## LOC542230 – Catalase in Zea mays [A0A804LD07]

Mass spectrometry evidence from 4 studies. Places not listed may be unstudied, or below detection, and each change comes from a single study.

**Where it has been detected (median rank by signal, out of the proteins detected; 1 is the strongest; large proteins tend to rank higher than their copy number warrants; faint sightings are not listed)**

• leaf  #310 of 1500 (2 studies, 200 to 420)
• root  #720 of 1600 (2 studies, 420 to 1000)

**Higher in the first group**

• PEG osmotic stress vs control in tolerant line [leaves of popcorn maize seedlings of the osmotic-tolerant inbred line 1824-2]: quantified only in Tolerant PEG (n=3)